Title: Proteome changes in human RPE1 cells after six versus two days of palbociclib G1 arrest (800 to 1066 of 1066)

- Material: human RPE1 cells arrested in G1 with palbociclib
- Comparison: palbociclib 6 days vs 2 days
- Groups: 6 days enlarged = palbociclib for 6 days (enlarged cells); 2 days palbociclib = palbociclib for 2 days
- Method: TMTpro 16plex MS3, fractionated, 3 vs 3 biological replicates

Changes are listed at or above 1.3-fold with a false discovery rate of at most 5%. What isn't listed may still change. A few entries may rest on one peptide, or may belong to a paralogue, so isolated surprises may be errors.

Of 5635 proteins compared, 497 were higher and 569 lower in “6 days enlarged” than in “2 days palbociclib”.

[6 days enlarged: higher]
- PRKAG1 – 5'-AMP-activated protein kinase subunit gamma-1 — 1.3x, 3/3 agree, q=3e-05
- AP3M2 – AP-3 complex subunit mu-2 — 1.3x, 3/3 agree, q=0.001
- LMCD1 – LIM and cysteine-rich domains protein 1 — 1.3x, 3/3 agree, q=0.0001
- STK39 – STE20/SPS1-related proline-alanine-rich protein kinase — 1.3x, 3/3 agree, q=0.0002
- ASAP2 – Arf-GAP with SH3 domain, ANK repeat and PH domain-containing protein 2 — 1.3x, 3/3 agree, q=4e-05
- AMOTL1 – Angiomotin-like protein 1 — 1.3x, 3/3 agree, q=0.006
- GLRX – Glutaredoxin-1 — 1.3x, 3/3 agree, q=0.0003
- DHRS9 – Dehydrogenase/reductase SDR family member 9 — 1.3x, 3/3 agree, q=0.005
- CLTB – Clathrin light chain B — 1.3x, 3/3 agree, q=0.02
- PTGR2 – Prostaglandin reductase 2 — 1.3x, 3/3 agree, q=0.0003
- QNG1 – Queuosine 5'-phosphate N-glycosylase/hydrolase — 1.3x, 3/3 agree, q=0.03
- SEC31A – Protein transport protein Sec31A — 1.3x, 3/3 agree, q=1e-05
- MYH3 – Myosin-3 — 1.3x, 3/3 agree, q=1e-05
- EHHADH – Peroxisomal bifunctional enzyme — 1.3x, 3/3 agree, q=0.002
- SPARC – SPARC — 1.3x, 3/3 agree, q=0.0008
- TMTC3 – Protein O-mannosyl-transferase TMTC3 — 1.3x, 3/3 agree, q=1e-05
- PMM1 – Phosphomannomutase 1 — 1.3x, 3/3 agree, q=0.01
- TAP2 – Antigen peptide transporter 2 — 1.3x, 3/3 agree, q=4e-05
- PIP4K2C – Phosphatidylinositol 5-phosphate 4-kinase type-2 gamma — 1.3x, 3/3 agree, q=2e-05
- TMEM106B – Transmembrane protein 106B — 1.3x, 3/3 agree, q=0.002
- SPR – Sepiapterin reductase — 1.3x, 3/3 agree, q=1e-05
- AP3S1 – AP-3 complex subunit sigma-1 — 1.3x, 3/3 agree, q=8e-06
- ZCCHC8 – Zinc finger CCHC domain-containing protein 8 — 1.3x, 3/3 agree, q=0.009
- XBP1 – X-box-binding protein 1 — 1.3x, 3/3 agree, q=0.02
- HACL1 – 2-hydroxyacyl-CoA lyase 1 — 1.3x, 3/3 agree, q=8e-05
- L3HYPDH – Trans-3-hydroxy-L-proline dehydratase — 1.3x, 3/3 agree, q=8e-05
- SPRING1 – SREBP regulating gene protein — 1.3x, 3/3 agree, q=0.001
- DNAJC10 – DnaJ homolog subfamily C member 10 — 1.3x, 3/3 agree, q=9e-06
- DHRS1 – Dehydrogenase/reductase SDR family member 1 — 1.3x, 3/3 agree, q=0.0006
- CCM2 – Cerebral cavernous malformations 2 protein — 1.3x, 3/3 agree, q=0.01
- NR4A3 – Nuclear receptor subfamily 4 group A member 3 — 1.3x, 3/3 agree, q=2e-05
- NFXL1 – NF-X1-type zinc finger protein NFXL1 — 1.3x, 3/3 agree, q=0.002
- MBOAT2 – Membrane-bound glycerophospholipid O-acyltransferase 2 — 1.3x, 3/3 agree, q=0.03
- MYL12B – Myosin regulatory light chain 12B — 1.3x, 3/3 agree, q=4e-05
- NBEA – Neurobeachin — 1.3x, 3/3 agree, q=0.02
- ARHGEF18 – Rho guanine nucleotide exchange factor 18 — 1.3x, 3/3 agree, q=0.01
- ALAD – Delta-aminolevulinic acid dehydratase — 1.3x, 3/3 agree, q=9e-05
- PGRMC1 – Membrane-associated progesterone receptor component 1 — 1.3x, 3/3 agree, q=2e-05
- LACTB – Serine beta-lactamase-like protein LACTB, mitochondrial — 1.3x, 3/3 agree, q=1e-05
- NAT14 – Probable N-acetyltransferase 14 — 1.3x, 3/3 agree, q=0.002
- AP2S1 – AP-2 complex subunit sigma — 1.3x, 3/3 agree, q=1e-05
- SEC23A – Protein transport protein Sec23A — 1.3x, 3/3 agree, q=4e-05
- TES – Testin — 1.3x, 3/3 agree, q=9e-05
- UGGT2 – UDP-glucose:glycoprotein glucosyltransferase 2 — 1.3x, 3/3 agree, q=0.001
- MEGF6 – Multiple epidermal growth factor-like domains protein 6 — 1.3x, 3/3 agree, q=0.04
- PGAM1 – Phosphoglycerate mutase 1 — 1.3x, 3/3 agree, q=2e-05
- WFS1 – Wolframin — 1.3x, 3/3 agree, q=9e-05
- AGL – Glycogen debranching enzyme — 1.3x, 3/3 agree, q=3e-05
- S100A11 – Protein S100-A11 — 1.3x, 3/3 agree, q=5e-05
- PPP1R12C – Protein phosphatase 1 regulatory subunit 12C — 1.3x, 3/3 agree, q=0.0002
- PFKL – ATP-dependent 6-phosphofructokinase, liver type — 1.3x, 3/3 agree, q=9e-06
- ARMC10 – Armadillo repeat-containing protein 10 — 1.3x, 3/3 agree, q=0.0001
- BBS4 – BBSome complex member BBS4 — 1.3x, 3/3 agree, q=0.05
- GDE1 – Glycerophosphodiester phosphodiesterase 1 — 1.3x, 3/3 agree, q=0.01
- MAPK8IP3 – C-Jun-amino-terminal kinase-interacting protein 3 — 1.3x, 3/3 agree, q=0.001
- TAX1BP1 – Tax1-binding protein 1 — 1.3x, 3/3 agree, q=0.004
- PITPNM1 – Membrane-associated phosphatidylinositol transfer protein 1 — 1.3x, 3/3 agree, q=0.01
- GPR107 – Protein GPR107 — 1.3x, 3/3 agree, q=0.007
- PTBP3 – Polypyrimidine tract-binding protein 3 — 1.3x, 3/3 agree, q=0.01
- TPBG – Trophoblast glycoprotein — 1.3x, 3/3 agree, q=0.0003
- STAT3 – Signal transducer and activator of transcription 3 — 1.3x, 3/3 agree, q=1e-05
- WDR24 – GATOR2 complex protein WDR24 — 1.3x, 3/3 agree, q=1e-05
- DYNLT3 – Dynein light chain Tctex-type 3 — 1.3x, 3/3 agree, q=0.0006
- TFG – Protein TFG — 1.3x, 3/3 agree, q=1e-05
- LRRC8D – Volume-regulated anion channel subunit LRRC8D — 1.3x, 3/3 agree, q=0.02
- TCEAL5 – Transcription elongation factor A protein-like 5 — 1.3x, 3/3 agree, q=0.008
- GSTM3 – Glutathione S-transferase Mu 3 — 1.3x, 3/3 agree, q=0.0001
- WDR37 – WD repeat-containing protein 37 — 1.3x, 3/3 agree, q=0.0002
- NECAP2 – Adaptin ear-binding coat-associated protein 2 — 1.3x, 3/3 agree, q=3e-05
- CLU – Clusterin — 1.3x, 3/3 agree, q=0.01
- HMGCL – Hydroxymethylglutaryl-CoA lyase, mitochondrial — 1.3x, 3/3 agree, q=4e-05
- CPD – Carboxypeptidase D — 1.3x, 3/3 agree, q=7e-05
- PLIN3 – Perilipin-3 — 1.3x, 3/3 agree, q=4e-05
- NEXN – Nexilin — 1.3x, 3/3 agree, q=1e-05
- FAM177A1 – Protein FAM177A1 — 1.3x, 3/3 agree, q=0.04
- GCLC – Glutamate--cysteine ligase catalytic subunit — 1.3x, 3/3 agree, q=0.0004
- AP2A1 – AP-2 complex subunit alpha-1 — 1.3x, 3/3 agree, q=2e-05
- ACAD8 – Isobutyryl-CoA dehydrogenase, mitochondrial — 1.3x, 3/3 agree, q=0.0007
- LUZP1 – Leucine zipper protein 1 — 1.3x, 3/3 agree, q=3e-05
- PLCB4 – 1-phosphatidylinositol 4,5-bisphosphate phosphodiesterase beta-4 — 1.3x, 3/3 agree, q=0.0001
- SCP2 – Sterol carrier protein 2 — 1.3x, 3/3 agree, q=2e-05
- SACM1L – Phosphatidylinositol-3-phosphatase SAC1 — 1.3x, 3/3 agree, q=2e-05
- DPYSL2 – Dihydropyrimidinase-related protein 2 — 1.3x, 3/3 agree, q=1e-05
- SMIM15 – Small integral membrane protein 15 — 1.3x, 3/3 agree, q=0.004
- SYNGR2 – Synaptogyrin-2 — 1.3x, 3/3 agree, q=0.0003
- SCPEP1 – Retinoid-inducible serine carboxypeptidase — 1.3x, 3/3 agree, q=0.006
- SORT1 – Sortilin — 1.3x, 3/3 agree, q=0.01
- PGRMC2 – Membrane-associated progesterone receptor component 2 — 1.3x, 3/3 agree, q=6e-05
- SEPTIN9 – Septin-9 — 1.3x, 3/3 agree, q=2e-05
- GM2A – Ganglioside GM2 activator — 1.3x, 3/3 agree, q=0.01
- PARVA – Alpha-parvin — 1.3x, 3/3 agree, q=2e-05
- PDLIM2 – PDZ and LIM domain protein 2 — 1.3x, 3/3 agree, q=0.0005
- FCHSD1 – F-BAR and double SH3 domains protein 1 — 1.3x, 3/3 agree, q=0.005
- TP53I3 – Quinone oxidoreductase PIG3 — 1.3x, 3/3 agree, q=1e-05
- PXN – Paxillin — 1.3x, 3/3 agree, q=2e-05
- CEP55 – Centrosomal protein of 55 kDa — 1.3x, 3/3 agree, q=0.04
- GSDME – Gasdermin-E — 1.3x, 3/3 agree, q=5e-05
- P3H1 – Prolyl 3-hydroxylase 1 — 1.3x, 3/3 agree, q=0.0001

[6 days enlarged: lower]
- EGFR – Epidermal growth factor receptor — 1.4x, 3/3 agree, q=7e-06
- CCDC12 – Coiled-coil domain-containing protein 12 — 1.4x, 3/3 agree, q=0.01
- RAD21 – Double-strand-break repair protein rad21 homolog — 1.4x, 3/3 agree, q=0.0003
- RANBP1 – Ran-specific GTPase-activating protein — 1.4x, 3/3 agree, q=9e-05
- TRIR – Telomerase RNA component interacting RNase — 1.4x, 3/3 agree, q=8e-05
- NOL8 – Nucleolar protein 8 — 1.4x, 3/3 agree, q=0.02
- NOL7 – U3 small nucleolar RNA-associated protein NOL7 — 1.4x, 3/3 agree, q=0.002
- PPP1R10 – Serine/threonine-protein phosphatase 1 regulatory subunit 10 — 1.4x, 3/3 agree, q=0.0002
- ATAD3B – ATPase family AAA domain-containing protein 3B — 1.4x, 3/3 agree, q=6e-05
- NDC1 – Nucleoporin NDC1 — 1.4x, 3/3 agree, q=0.04
- RIOK2 – Serine/threonine-protein kinase RIO2 — 1.4x, 3/3 agree, q=0.01
- GTF2I – General transcription factor II-I — 1.4x, 3/3 agree, q=7e-06
- CTR9 – RNA polymerase-associated protein CTR9 homolog — 1.4x, 3/3 agree, q=4e-05
- AK6 – Adenylate kinase isoenzyme 6 — 1.4x, 3/3 agree, q=0.01
- DMAP1 – DNA methyltransferase 1-associated protein 1 — 1.4x, 3/3 agree, q=0.001
- WDR43 – WD repeat-containing protein 43 — 1.4x, 3/3 agree, q=1e-05
- FNBP4 – Formin-binding protein 4 — 1.4x, 3/3 agree, q=0.04
- ACTL6A – Actin-like protein 6A — 1.4x, 3/3 agree, q=1e-05
- SAP30BP – SAP30-binding protein — 1.4x, 3/3 agree, q=0.0004
- SCARB1 – Scavenger receptor class B member 1 — 1.4x, 3/3 agree, q=0.006
- SP1 – Transcription factor Sp1 — 1.4x, 3/3 agree, q=0.008
- NR3C1 – Glucocorticoid receptor — 1.4x, 3/3 agree, q=0.01
- ZBTB7A – Zinc finger and BTB domain-containing protein 7A — 1.4x, 3/3 agree, q=0.002
- SDC1 – Syndecan-1 — 1.4x, 3/3 agree, q=0.01
- WDR74 – WD repeat-containing protein 74 — 1.4x, 3/3 agree, q=0.005
- NOP10 – H/ACA ribonucleoprotein complex subunit 3 — 1.4x, 3/3 agree, q=0.03
- HSP90AB2P – Putative heat shock protein HSP 90-beta 2 — 1.4x, 3/3 agree, q=3e-05
- PDS5A – Sister chromatid cohesion protein PDS5 homolog A — 1.4x, 3/3 agree, q=1e-05
- ERAL1 – GTPase Era, mitochondrial — 1.4x, 3/3 agree, q=0.004
- HNRNPAB – Heterogeneous nuclear ribonucleoprotein A/B — 1.3x, 3/3 agree, q=1e-05
- KNTC1 – Kinetochore-associated protein 1 — 1.3x, 3/3 agree, q=0.007
- SF3B6 – Splicing factor 3B subunit 6 — 1.3x, 3/3 agree, q=7e-05
- DNAJC8 – DnaJ homolog subfamily C member 8 — 1.3x, 3/3 agree, q=8e-06
- PPHLN1 – Periphilin-1 — 1.3x, 3/3 agree, q=0.008
- RBBP4 – Histone-binding protein RBBP4 — 1.3x, 3/3 agree, q=8e-06
- FAM50A – Protein FAM50A — 1.3x, 3/3 agree, q=0.0001
- MED17 – Mediator of RNA polymerase II transcription subunit 17 — 1.3x, 3/3 agree, q=0.04
- MED8 – Mediator of RNA polymerase II transcription subunit 8 — 1.3x, 3/3 agree, q=0.02
- PSAT1 – Phosphoserine aminotransferase — 1.3x, 3/3 agree, q=6e-06
- PDCD5 – Programmed cell death protein 5 — 1.3x, 3/3 agree, q=0.001
- HTATSF1 – 17S U2 SnRNP complex component HTATSF1 — 1.3x, 3/3 agree, q=2e-05
- HNRNPH1 – Heterogeneous nuclear ribonucleoprotein H — 1.3x, 3/3 agree, q=6e-06
- NUDT1 – Oxidized purine nucleoside triphosphate hydrolase — 1.3x, 3/3 agree, q=0.004
- SQLE – Squalene monooxygenase — 1.3x, 3/3 agree, q=0.005
- MATR3 – Matrin-3 — 1.3x, 3/3 agree, q=1e-05
- ASF1A – Histone chaperone ASF1A — 1.3x, 3/3 agree, q=2e-05
- HDAC6 – Protein deacetylase HDAC6 — 1.3x, 3/3 agree, q=0.007
- SMARCA5 – SWI/SNF-related matrix-associated actin-dependent regulator of chromatin subfamily A member 5 — 1.3x, 3/3 agree, q=3e-05
- BRD8 – Bromodomain-containing protein 8 — 1.3x, 3/3 agree, q=0.02
- METTL16 – RNA N(6)-adenosine-methyltransferase METTL16 — 1.3x, 3/3 agree, q=0.01
- UTP20 – Small subunit processome component 20 homolog — 1.3x, 3/3 agree, q=4e-05
- ALYREF – THO complex subunit 4 — 1.3x, 3/3 agree, q=9e-06
- PCCA – Propionyl-CoA carboxylase alpha chain, mitochondrial — 1.3x, 3/3 agree, q=0.03
- ZNF706 – Zinc finger protein 706 — 1.3x, 3/3 agree, q=0.03
- HNRNPD – Heterogeneous nuclear ribonucleoprotein D0 — 1.3x, 3/3 agree, q=1e-05
- BUB3 – Mitotic checkpoint protein BUB3 — 1.3x, 3/3 agree, q=0.0001
- RBBP7 – Histone-binding protein RBBP7 — 1.3x, 3/3 agree, q=0.0003
- NUDT12 – NAD-capped RNA hydrolase NUDT12 — 1.3x, 3/3 agree, q=0.008
- MRPL17 – Large ribosomal subunit protein bL17m — 1.3x, 3/3 agree, q=0.001
- CCAR2 – Cell cycle and apoptosis regulator protein 2 — 1.3x, 3/3 agree, q=1e-05
- TTC27 – Tetratricopeptide repeat protein 27 — 1.3x, 3/3 agree, q=9e-05
- THOC5 – THO complex subunit 5 — 1.3x, 3/3 agree, q=0.0003
- U2SURP – U2 snRNP-associated SURP motif-containing protein — 1.3x, 3/3 agree, q=3e-05
- CDK11B – Cyclin-dependent kinase 11B — 1.3x, 3/3 agree, q=0.0003
- RPRD1A – Regulation of nuclear pre-mRNA domain-containing protein 1A — 1.3x, 3/3 agree, q=0.03
- PUS7 – Pseudouridylate synthase 7 homolog — 1.3x, 3/3 agree, q=0.0004
- SARNP – SAP domain-containing ribonucleoprotein — 1.3x, 3/3 agree, q=3e-05
- POLDIP2 – Polymerase delta-interacting protein 2 — 1.3x, 3/3 agree, q=0.0001
- CLPX – ATP-dependent clpX-like chaperone, mitochondrial — 1.3x, 3/3 agree, q=1e-05
- RSRC2 – Arginine/serine-rich coiled-coil protein 2 — 1.3x, 3/3 agree, q=0.009
- PCNT – Pericentrin — 1.3x, 3/3 agree, q=0.009
- MEAF6 – Chromatin modification-related protein MEAF6 — 1.3x, 3/3 agree, q=0.04
- MRPL1 – Large ribosomal subunit protein uL1m — 1.3x, 3/3 agree, q=0.0001
- RBM3 – RNA-binding protein 3 — 1.3x, 3/3 agree, q=0.006
- INTS4 – Integrator complex subunit 4 — 1.3x, 3/3 agree, q=0.05
- ZNF787 – Zinc finger protein 787 — 1.3x, 3/3 agree, q=0.003
- HNRNPU – Heterogeneous nuclear ribonucleoprotein U — 1.3x, 3/3 agree, q=1e-05
- C11orf98 – Uncharacterized protein C11orf98 — 1.3x, 3/3 agree, q=0.0005
- DDX18 – ATP-dependent RNA helicase DDX18 — 1.3x, 3/3 agree, q=1e-05
- RPS21 – Small ribosomal subunit protein eS21 — 1.3x, 3/3 agree, q=4e-05
- NUDT21 – Cleavage and polyadenylation specificity factor subunit 5 — 1.3x, 3/3 agree, q=2e-05
- NELFA – Negative elongation factor A — 1.3x, 3/3 agree, q=0.002
- H1-10 – Histone H1.10 — 1.3x, 3/3 agree, q=0.002
- NOP53 – Ribosome biogenesis protein NOP53 — 1.3x, 3/3 agree, q=0.002
- UROD – Uroporphyrinogen decarboxylase — 1.3x, 3/3 agree, q=1e-05
- STOML2 – Stomatin-like protein 2, mitochondrial — 1.3x, 3/3 agree, q=0.0004
- ANKHD1 – Ankyrin repeat and KH domain-containing protein 1 — 1.3x, 3/3 agree, q=0.0007
- UBE2E1 – Ubiquitin-conjugating enzyme E2 E1 — 1.3x, 3/3 agree, q=0.0003
- OXA1L – Mitochondrial inner membrane protein OXA1L — 1.3x, 3/3 agree, q=0.0003
- DDX49 – Probable ATP-dependent RNA helicase DDX49 — 1.3x, 3/3 agree, q=0.02
- EEF2K – Eukaryotic elongation factor 2 kinase — 1.3x, 3/3 agree, q=0.0008
- CXorf38 – Uncharacterized protein CXorf38 — 1.3x, 3/3 agree, q=0.001
- H4C1 – Histone H4 — 1.3x, 3/3 agree, q=0.0005
- WDR70 – WD repeat-containing protein 70 — 1.3x, 3/3 agree, q=0.009
- PDCD11 – Protein RRP5 homolog — 1.3x, 3/3 agree, q=1e-05
- GATAD2B – Transcriptional repressor p66-beta — 1.3x, 3/3 agree, q=0.004
- SMNDC1 – Survival of motor neuron-related-splicing factor 30 — 1.3x, 3/3 agree, q=0.0003
- NRP1 – Neuropilin-1 — 1.3x, 3/3 agree, q=0.03
- PAK1IP1 – p21-activated protein kinase-interacting protein 1 — 1.3x, 3/3 agree, q=0.0002
- PPP1CC – Serine/threonine-protein phosphatase PP1-gamma catalytic subunit — 1.3x, 3/3 agree, q=0.007
- EIF2A – Eukaryotic translation initiation factor 2A — 1.3x, 3/3 agree, q=2e-05
- KRR1 – KRR1 small subunit processome component homolog — 1.3x, 3/3 agree, q=0.0003
- GTF2F2 – General transcription factor IIF subunit 2 — 1.3x, 3/3 agree, q=2e-05
- PUF60 – Poly(U)-binding-splicing factor PUF60 — 1.3x, 3/3 agree, q=1e-05
- SDAD1 – Protein SDA1 homolog — 1.3x, 3/3 agree, q=0.001
- PPAN – Suppressor of SWI4 1 homolog — 1.3x, 3/3 agree, q=0.0006
- GPKOW – G-patch domain and KOW motifs-containing protein — 1.3x, 3/3 agree, q=0.009
- APEX1 – DNA repair nuclease/redox regulator APEX1 — 1.3x, 3/3 agree, q=8e-06
- NFX1 – Transcriptional repressor NF-X1 — 1.3x, 3/3 agree, q=0.05
- OAT – Ornithine aminotransferase, mitochondrial — 1.3x, 3/3 agree, q=1e-05
- RNF167 – E3 ubiquitin-protein ligase RNF167 — 1.3x, 3/3 agree, q=0.02
- DPF2 – Zinc finger protein ubi-d4 — 1.3x, 3/3 agree, q=0.03
- TRMT112 – Multifunctional methyltransferase subunit TRM112-like protein — 1.3x, 3/3 agree, q=0.001
- NIFK – MKI67 FHA domain-interacting nucleolar phosphoprotein — 1.3x, 3/3 agree, q=7e-05
- HGH1 – Protein HGH1 homolog — 1.3x, 3/3 agree, q=0.0005
- SCAF8 – SR-related and CTD-associated factor 8 — 1.3x, 3/3 agree, q=8e-05
- GFM1 – Elongation factor G, mitochondrial — 1.3x, 3/3 agree, q=1e-05
- SRSF1 – Serine/arginine-rich splicing factor 1 — 1.3x, 3/3 agree, q=1e-05
- BRD4 – Bromodomain-containing protein 4 — 1.3x, 3/3 agree, q=0.0003
- NOP14 – Nucleolar protein 14 — 1.3x, 3/3 agree, q=0.0007
- PPP1R8 – Nuclear inhibitor of protein phosphatase 1 — 1.3x, 3/3 agree, q=0.0002
- CROT – Peroxisomal carnitine O-octanoyltransferase — 1.3x, 3/3 agree, q=0.03
- CCDC43 – Coiled-coil domain-containing protein 43 — 1.3x, 3/3 agree, q=0.02
- NOL6 – Nucleolar protein 6 — 1.3x, 3/3 agree, q=1e-05
- CHORDC1 – Cysteine and histidine-rich domain-containing protein 1 — 1.3x, 3/3 agree, q=1e-05
- CHD1 – Chromodomain-helicase-DNA-binding protein 1 — 1.3x, 3/3 agree, q=0.01
- PQBP1 – Polyglutamine-binding protein 1 — 1.3x, 3/3 agree, q=0.0007
- IPO4 – Importin-4 — 1.3x, 3/3 agree, q=3e-05
- SRSF2 – Serine/arginine-rich splicing factor 2 — 1.3x, 3/3 agree, q=0.0001
- THRAP3 – Thyroid hormone receptor-associated protein 3 — 1.3x, 3/3 agree, q=5e-05
- MYG1 – MYG1 exonuclease — 1.3x, 3/3 agree, q=0.0002
- POLR1G – DNA-directed RNA polymerase I subunit RPA34 — 1.3x, 3/3 agree, q=0.04
- MAT2A – S-adenosylmethionine synthase isoform type-2 — 1.3x, 3/3 agree, q=1e-05
- SNW1 – SNW domain-containing protein 1 — 1.3x, 3/3 agree, q=0.0001
- TRAPPC2L – Trafficking protein particle complex subunit 2-like protein — 1.3x, 3/3 agree, q=0.03
- NAA50 – N-alpha-acetyltransferase 50 — 1.3x, 3/3 agree, q=1e-05
- RNASEH2A – Ribonuclease H2 subunit A — 1.3x, 3/3 agree, q=0.002
- SNRNP40 – U5 small nuclear ribonucleoprotein 40 kDa protein — 1.3x, 3/3 agree, q=3e-05
- PDAP1 – 28 kDa heat- and acid-stable phosphoprotein — 1.3x, 3/3 agree, q=0.0002
- NONO – Non-POU domain-containing octamer-binding protein — 1.3x, 3/3 agree, q=1e-05
- FDFT1 – Squalene synthase — 1.3x, 3/3 agree, q=0.0003
- BUD31 – Protein BUD31 homolog — 1.3x, 3/3 agree, q=1e-05
- CAPRIN1 – Caprin-1 — 1.3x, 3/3 agree, q=1e-05
- RRM1 – Ribonucleoside-diphosphate reductase large subunit — 1.3x, 3/3 agree, q=2e-05
- BPTF – Nucleosome-remodeling factor subunit BPTF — 1.3x, 3/3 agree, q=0.003
- G3BP1 – Ras GTPase-activating protein-binding protein 1 — 1.3x, 3/3 agree, q=1e-05
- QRICH1 – Transcriptional regulator QRICH1 — 1.3x, 3/3 agree, q=0.001
- HCFC1 – Host cell factor 1 — 1.3x, 3/3 agree, q=2e-05
- SRFBP1 – Serum response factor-binding protein 1 — 1.3x, 3/3 agree, q=0.0001
- NSUN4 – 5-cytosine rRNA methyltransferase NSUN4 — 1.3x, 3/3 agree, q=0.05
- TSR2 – Pre-rRNA-processing protein TSR2 homolog — 1.3x, 3/3 agree, q=0.002
- PRMT3 – Protein arginine N-methyltransferase 3 — 1.3x, 3/3 agree, q=0.0004
- DHX30 – ATP-dependent RNA helicase DHX30 — 1.3x, 3/3 agree, q=3e-05
- GPS2 – G protein pathway suppressor 2 — 1.3x, 3/3 agree, q=0.003
- TOP3B – DNA topoisomerase 3-beta-1 — 1.3x, 3/3 agree, q=0.003
- RNF20 – E3 ubiquitin-protein ligase BRE1A — 1.3x, 3/3 agree, q=0.0007
- GRSF1 – G-rich sequence factor 1 — 1.3x, 3/3 agree, q=2e-05
- AHCTF1 – Protein ELYS — 1.3x, 3/3 agree, q=0.003
- RPL35 – Large ribosomal subunit protein uL29 — 1.3x, 3/3 agree, q=2e-05
- OGFOD1 – Prolyl 3-hydroxylase OGFOD1 — 1.3x, 3/3 agree, q=0.03
- NACA – Nascent polypeptide-associated complex subunit alpha, muscle-specific form — 1.3x, 3/3 agree, q=0.0005
- ARL4C – ADP-ribosylation factor-like protein 4C — 1.3x, 3/3 agree, q=0.005
- TP53BP2 – Apoptosis-stimulating of p53 protein 2 — 1.3x, 3/3 agree, q=0.02
- HNRNPM – Heterogeneous nuclear ribonucleoprotein M — 1.3x, 3/3 agree, q=1e-05
- NUMA1 – Nuclear mitotic apparatus protein 1 — 1.3x, 3/3 agree, q=2e-05
- NAT10 – RNA cytidine acetyltransferase — 1.3x, 3/3 agree, q=3e-05
- WBP11 – WW domain-binding protein 11 — 1.3x, 3/3 agree, q=4e-05
- PTPN2 – Tyrosine-protein phosphatase non-receptor type 2 — 1.3x, 3/3 agree, q=0.001
- MAD1L1 – Mitotic spindle assembly checkpoint protein MAD1 — 1.3x, 3/3 agree, q=0.007